**galk1, Galactokinase 1, Danio rerio [F1R3T4]**

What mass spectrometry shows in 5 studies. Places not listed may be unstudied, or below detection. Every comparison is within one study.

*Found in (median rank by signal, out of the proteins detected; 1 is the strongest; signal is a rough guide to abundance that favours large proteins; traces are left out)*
• sperm  #1500 of 4700 (1 study)
• liver  #1700 of 5200 (1 study)
• ventricle  #2400 of 5000 (1 study)
• atrium  #2600 of 5300 (1 study)
• larva  #3300 of 6000 (1 study)
• larval trunk  #3400 of 5700 (1 study)